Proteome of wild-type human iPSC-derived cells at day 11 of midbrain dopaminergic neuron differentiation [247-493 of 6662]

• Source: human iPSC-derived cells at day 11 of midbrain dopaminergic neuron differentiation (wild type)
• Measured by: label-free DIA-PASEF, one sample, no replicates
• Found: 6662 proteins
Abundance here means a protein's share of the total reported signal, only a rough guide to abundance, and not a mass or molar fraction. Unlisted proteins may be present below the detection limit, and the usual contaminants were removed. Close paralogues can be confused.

| gene | name | abundance (ppm) |
| --- | --- | --- |
| FKBP1A | Peptidyl-prolyl cis-trans isomerase FKBP1A | 770 |
| FABP5 | Fatty acid-binding protein 5 | 770 |
| INS | Insulin | 770 |
| CNN3 | Calponin-3 | 770 |
| CAP1 | Adenylyl cyclase-associated protein 1 | 760 |
| TCP1 | T-complex protein 1 subunit alpha | 760 |
| ASNS | Asparagine synthetase [glutamine-hydrolyzing] | 750 |
| PPIB | Peptidyl-prolyl cis-trans isomerase B | 750 |
| RPL35 | Large ribosomal subunit protein uL29 | 750 |
| DPYSL2 | Dihydropyrimidinase-related protein 2 | 750 |
| IPO4 | Importin-4 | 740 |
| TPM3 | Tropomyosin alpha-3 chain | 740 |
| FASN | Fatty acid synthase | 740 |
| RPL28 | Large ribosomal subunit protein eL28 | 730 |
| PSMC2 | 26S proteasome regulatory subunit 7 | 730 |
| FLNA | Filamin-A | 720 |
| RAB10 | Ras-related protein Rab-10 | 720 |
| PSMA5 | Proteasome subunit alpha type-5 | 720 |
| SYNCRIP | Heterogeneous nuclear ribonucleoprotein Q | 710 |
| CALR | Calreticulin | 710 |
| RPS29 | Small ribosomal subunit protein uS14 | 710 |
| PSMA4 | Proteasome subunit alpha type-4 | 710 |
| PDIA4 | Protein disulfide-isomerase A4 | 710 |
| RPL36 | Large ribosomal subunit protein eL36 | 710 |
| HSP90AB2P | Putative heat shock protein HSP 90-beta 2 | 700 |
| NASP | Nuclear autoantigenic sperm protein | 700 |
| PTX3 | Pentraxin-related protein PTX3 | 700 |
| PCNA | Proliferating cell nuclear antigen | 700 |
| RPS14 | Small ribosomal subunit protein uS11 | 700 |
| SPTBN1 | Spectrin beta chain, non-erythrocytic 1 | 690 |
| FN1 | Fibronectin | 690 |
| RPS15A | Small ribosomal subunit protein uS8 | 690 |
| FUS | RNA-binding protein FUS | 680 |
| DDOST | Dolichyl-diphosphooligosaccharide--protein glycosyltransferase 48 kDa subunit | 680 |
| SNRPE | Small nuclear ribonucleoprotein E | 680 |
| UBE2I | SUMO-conjugating enzyme UBC9 | 680 |
| CBX3 | Chromobox protein homolog 3 | 680 |
| MYH9 | Myosin-9 | 670 |
| PRPS1 | Ribose-phosphate pyrophosphokinase 1 | 670 |
| TXN | Thioredoxin | 670 |
| TRIM33 | E3 ubiquitin-protein ligase TRIM33 | 670 |
| RPL15 | Large ribosomal subunit protein eL15 | 660 |
| TRRAP | Transformation/transcription domain-associated protein | 660 |
| YWHAB | 14-3-3 protein beta/alpha | 660 |
| PRDX3 | Thioredoxin-dependent peroxide reductase, mitochondrial | 660 |
| ANXA5 | Annexin A5 | 660 |
| ARHGDIA | Rho GDP-dissociation inhibitor 1 | 650 |
| MYL12B/MYL12A | Myosin regulatory light chain 12B | 650 |
| UCHL1 | Ubiquitin carboxyl-terminal hydrolase isozyme L1 | 650 |
| PCCA | Propionyl-CoA carboxylase alpha chain, mitochondrial | 650 |
| RBP1 | Retinol-binding protein 1 | 650 |
| EEF1D | Elongation factor 1-delta | 640 |
| RPS5 | Small ribosomal subunit protein uS7 | 640 |
| KHDRBS1 | KH domain-containing, RNA-binding, signal transduction-associated protein 1 | 640 |
| ADH5 | Alcohol dehydrogenase class-3 | 640 |
| NUP98 | Nuclear pore complex protein Nup98-Nup96 | 630 |
| RACK1 | Small ribosomal subunit protein RACK1 | 630 |
| RPS19 | Small ribosomal subunit protein eS19 | 630 |
| CCT3 | T-complex protein 1 subunit gamma | 630 |
| PTPN11 | Tyrosine-protein phosphatase non-receptor type 11 | 630 |
| PSMA6 | Proteasome subunit alpha type-6 | 620 |
| CLTC | Clathrin heavy chain 1 | 620 |
| KIF5B | Kinesin-1 heavy chain | 620 |
| SSB | Lupus La protein | 620 |
| TKT | Transketolase | 610 |
| CSTF2 | Cleavage stimulation factor subunit 2 | 610 |
| MSN | Moesin | 610 |
| RPL13A | Large ribosomal subunit protein uL13 | 610 |
| RBBP7 | Histone-binding protein RBBP7 | 600 |
| FBL | rRNA 2'-O-methyltransferase fibrillarin | 600 |
| RPS26 | Small ribosomal subunit protein eS26 | 600 |
| PRKCSH | Glucosidase 2 subunit beta | 600 |
| RPL17 | Large ribosomal subunit protein uL22 | 590 |
| YBX3 | Y-box-binding protein 3 | 590 |
| VAT1 | Synaptic vesicle membrane protein VAT-1 homolog | 590 |
| UBE2N | Ubiquitin-conjugating enzyme E2 N | 590 |
| TMOD3 | Tropomodulin-3 | 590 |
| HNRNPF | Heterogeneous nuclear ribonucleoprotein F | 580 |
| RPL8 | Large ribosomal subunit protein uL2 | 580 |
| PPP2R1A | Serine/threonine-protein phosphatase 2A 65 kDa regulatory subunit A alpha isoform | 580 |
| PSMC3IP | Homologous-pairing protein 2 homolog | 580 |
| MYL9 | Myosin regulatory light polypeptide 9 | 580 |
| HNRNPH3 | Heterogeneous nuclear ribonucleoprotein H3 | 570 |
| SEPTIN9 | Septin-9 | 570 |
| FKBP4 | Peptidyl-prolyl cis-trans isomerase FKBP4 | 570 |
| PITRM1 | Presequence protease, mitochondrial | 570 |
| CNBP | CCHC-type zinc finger nucleic acid binding protein | 570 |
| GSN | Gelsolin | 570 |
| CNDP2 | Cytosolic non-specific dipeptidase | 570 |
| MYH10 | Myosin-10 | 570 |
| HADH | Hydroxyacyl-coenzyme A dehydrogenase, mitochondrial | 570 |
| KRT18 | Keratin, type I cytoskeletal 18 | 570 |
| MAP1B | Microtubule-associated protein 1B | 570 |
| DDAH2 | Putative hydrolase DDAH2 | 570 |
| RABGEF1 | Rab5 GDP/GTP exchange factor | 570 |
| THBS3 | Thrombospondin-3 | 560 |
| CCT4 | T-complex protein 1 subunit delta | 560 |
| ILK | Scaffold protein ILK | 560 |
| DARS1 | Aspartate--tRNA ligase, cytoplasmic | 560 |
| PRR14L | Protein PRR14L | 560 |
| COTL1 | Coactosin-like protein | 560 |
| CCT7 | T-complex protein 1 subunit eta | 560 |
| ACTR2 | Actin-related protein 2 | 550 |
| GFM2 | Ribosome-releasing factor 2, mitochondrial | 550 |
| PLGRKT | Plasminogen receptor (KT) | 550 |
| DHX9 | ATP-dependent RNA helicase A | 550 |
| RUVBL1 | RuvB-like 1 | 550 |
| RPL9 | Large ribosomal subunit protein uL6 | 550 |
| MAPRE1 | Microtubule-associated protein RP/EB family member 1 | 550 |
| PUF60 | Poly(U)-binding-splicing factor PUF60 | 540 |
| RALY | RNA-binding protein Raly | 540 |
| WDR77 | Methylosome protein WDR77 | 540 |
| RAB33B | Ras-related protein Rab-33B | 540 |
| AARS1 | Alanine--tRNA ligase, cytoplasmic | 540 |
| SHMT2 | Serine hydroxymethyltransferase, mitochondrial | 540 |
| NSUN4 | 5-cytosine rRNA methyltransferase NSUN4 | 540 |
| IDH1 | Isocitrate dehydrogenase [NADP] cytoplasmic | 530 |
| RPS24 | Small ribosomal subunit protein eS24 | 530 |
| PSMA7 | Proteasome subunit alpha type-7 | 530 |
| MATR3 | Matrin-3 | 530 |
| EEF1G | Elongation factor 1-gamma | 530 |
| BSG | Basigin | 530 |
| AKR1A1 | Aldo-keto reductase family 1 member A1 | 530 |
| DOCK6 | Dedicator of cytokinesis protein 6 | 530 |
| KHSRP | Far upstream element-binding protein 2 | 530 |
| IARS2 | Isoleucine--tRNA ligase, mitochondrial | 520 |
| EIF2AK2 | Interferon-induced, double-stranded RNA-activated protein kinase | 520 |
| SUB1 | Activated RNA polymerase II transcriptional coactivator p15 | 520 |
| LRP1 | Prolow-density lipoprotein receptor-related protein 1 | 520 |
| CAPZB | F-actin-capping protein subunit beta | 520 |
| GLOD4 | Glyoxalase domain-containing protein 4 | 520 |
| NUDC | Nuclear migration protein nudC | 520 |
| RPS13 | Small ribosomal subunit protein uS15 | 520 |
| PABPC1 | Polyadenylate-binding protein 1 | 520 |
| PROS1 | Vitamin K-dependent protein S | 510 |
| ELAVL1 | ELAV-like protein 1 | 510 |
| UBE2V2 | Ubiquitin-conjugating enzyme E2 variant 2 | 510 |
| POLR3A | DNA-directed RNA polymerase III subunit RPC1 | 510 |
| HSPA4L | Heat shock 70 kDa protein 4L | 510 |
| ATP1A1 | Sodium/potassium-transporting ATPase subunit alpha-1 | 510 |
| GANAB | Neutral alpha-glucosidase AB | 510 |
| LAMP1 | Lysosome-associated membrane glycoprotein 1 | 510 |
| TALDO1 | Transaldolase | 500 |
| CCT2 | T-complex protein 1 subunit beta | 500 |
| DHX30 | ATP-dependent RNA helicase DHX30 | 500 |
| RCOR2 | REST corepressor 2 | 500 |
| CTSC | Dipeptidyl peptidase 1 | 500 |
| TRAPPC11 | Trafficking protein particle complex subunit 11 | 500 |
| HP1BP3 | Heterochromatin protein 1-binding protein 3 | 490 |
| DDX3X | ATP-dependent RNA helicase DDX3X | 490 |
| TUFM | Elongation factor Tu, mitochondrial | 490 |
| HCFC1 | Host cell factor 1 | 490 |
| NAA15 | N-alpha-acetyltransferase 15, NatA auxiliary subunit | 490 |
| APRT | Adenine phosphoribosyltransferase | 490 |
| RPN1 | Dolichyl-diphosphooligosaccharide--protein glycosyltransferase subunit 1 | 490 |
| CLU | Clusterin | 490 |
| MCM3 | DNA replication licensing factor MCM3 | 490 |
| SAR1A | Small COPII coat GTPase SAR1A | 490 |
| RPL35A | Large ribosomal subunit protein eL33 | 490 |
| RPL23 | Large ribosomal subunit protein uL14 | 480 |
| PSAP | Prosaposin | 480 |
| DBN1 | Drebrin | 480 |
| RCN2 | Reticulocalbin-2 | 480 |
| FAU | Ubiquitin-like FUBI-ribosomal protein eS30 fusion protein | 470 |
| H1-0 | Histone H1.0 | 470 |
| ARL3 | ADP-ribosylation factor-like protein 3 | 470 |
| RHOA | Transforming protein RhoA | 470 |
| GSS | Glutathione synthetase | 470 |
| CACYBP | Calcyclin-binding protein | 470 |
| DAD1 | Dolichyl-diphosphooligosaccharide--protein glycosyltransferase subunit DAD1 | 470 |
| POLE | DNA polymerase epsilon catalytic subunit A | 470 |
| ATIC | Bifunctional purine biosynthesis protein ATIC | 470 |
| RPS7 | Small ribosomal subunit protein eS7 | 470 |
| DDX50 | ATP-dependent RNA helicase DDX50 | 470 |
| PSMC3 | 26S proteasome regulatory subunit 6A | 470 |
| PSIP1 | PC4 and SFRS1-interacting protein | 460 |
| P4HA2 | Prolyl 4-hydroxylase subunit alpha-2 | 460 |
| DDX5 | Probable ATP-dependent RNA helicase DDX5 | 460 |
| NES | Nestin | 460 |
| TPT1 | Translationally-controlled tumor protein | 460 |
| VPS18 | Vacuolar protein sorting-associated protein 18 homolog | 450 |
| TMPO | Lamina-associated polypeptide 2, isoform alpha | 450 |
| PSMD4 | 26S proteasome non-ATPase regulatory subunit 4 | 450 |
| SEC31A | Protein transport protein Sec31A | 450 |
| OLA1 | Obg-like ATPase 1 | 450 |
| EDC4 | Enhancer of mRNA-decapping protein 4 | 450 |
| GLO1 | Lactoylglutathione lyase | 450 |
| GFPT1 | Glutamine--fructose-6-phosphate aminotransferase [isomerizing] 1 | 450 |
| MDP1 | Magnesium-dependent phosphatase 1 | 450 |
| ACTN4 | Alpha-actinin-4 | 450 |
| BCAS2 | Pre-mRNA-splicing factor SPF27 | 450 |
| SEPTIN11 | Septin-11 | 450 |
| YWHAH | 14-3-3 protein eta | 450 |
| VSNL1 | Visinin-like protein 1 | 440 |
| APEX1 | DNA repair nuclease/redox regulator APEX1 | 440 |
| ARF3/ARF1 | ADP-ribosylation factor 3 | 440 |
| GSTK1 | Glutathione S-transferase kappa 1 | 440 |
| SKP1 | S-phase kinase-associated protein 1 | 440 |
| SUFU | Suppressor of fused homolog | 440 |
| SARS1 | Serine--tRNA ligase, cytoplasmic | 440 |
| PSMA1 | Proteasome subunit alpha type-1 | 430 |
| DHRS11 | Dehydrogenase/reductase SDR family member 11 | 430 |
| LSM3 | U6 snRNA-associated Sm-like protein LSm3 | 430 |
| MARCKS | Myristoylated alanine-rich C-kinase substrate | 430 |
| PFKP | ATP-dependent 6-phosphofructokinase, platelet type | 430 |
| POLR3K | DNA-directed RNA polymerase III subunit RPC10 | 430 |
| SEPTIN7 | Septin-7 | 430 |
| IMPDH2 | Inosine-5'-monophosphate dehydrogenase 2 | 430 |
| GNPDA1 | Glucosamine-6-phosphate deaminase 1 | 430 |
| CDC42 | Cell division control protein 42 homolog | 420 |
| SLC25A22 | Mitochondrial glutamate carrier 1 | 420 |
| RNPEP | Aminopeptidase B | 420 |
| C2CD5 | C2 domain-containing protein 5 | 420 |
| SAFB | Scaffold attachment factor B1 | 420 |
| RAB11A | Ras-related protein Rab-11A | 420 |
| IDH2 | Isocitrate dehydrogenase [NADP], mitochondrial | 420 |
| SRC | Proto-oncogene tyrosine-protein kinase Src | 420 |
| RCN1 | Reticulocalbin-1 | 420 |
| SEPTIN2 | Septin-2 | 420 |
| RAC1 | Ras-related C3 botulinum toxin substrate 1 | 410 |
| APPL2 | DCC-interacting protein 13-beta | 410 |
| SERBP1 | SERPINE1 mRNA-binding protein 1 | 410 |
| BCAT1 | Branched-chain-amino-acid aminotransferase, cytosolic | 410 |
| C1QBP | Complement component 1 Q subcomponent-binding protein, mitochondrial | 410 |
| EIF5A | Eukaryotic translation initiation factor 5A-1 | 410 |
| NARS1 | Asparagine--tRNA ligase, cytoplasmic | 410 |
| P4HA1 | Prolyl 4-hydroxylase subunit alpha-1 | 410 |
| ENO2 | Gamma-enolase | 410 |
| KRT19 | Keratin, type I cytoskeletal 19 | 410 |
| SNU13 | NHP2-like protein 1 | 410 |
| SPC24 | Kinetochore protein Spc24 | 400 |
| MTHFD1 | C-1-tetrahydrofolate synthase, cytoplasmic | 400 |
| EIF4H | Eukaryotic translation initiation factor 4H | 400 |
| G3BP1 | Ras GTPase-activating protein-binding protein 1 | 400 |
| NOP53 | Ribosome biogenesis protein NOP53 | 400 |
| TARDBP | TAR DNA-binding protein 43 | 400 |
| LAMTOR1 | Ragulator complex protein LAMTOR1 | 400 |
| PDCD5 | Programmed cell death protein 5 | 400 |
| PGRMC1 | Membrane-associated progesterone receptor component 1 | 400 |
| CBX5 | Chromobox protein homolog 5 | 400 |
| API5 | Apoptosis inhibitor 5 | 400 |
| ERH | Enhancer of rudimentary homolog | 400 |
| PSMB1 | Proteasome subunit beta type-1 | 400 |
| FKBP10 | Peptidyl-prolyl cis-trans isomerase FKBP10 | 400 |
| GPHN | Gephyrin | 390 |
| LRRC59 | Leucine-rich repeat-containing protein 59 | 390 |
| HMGA1 | High mobility group protein HMG-I/HMG-Y | 390 |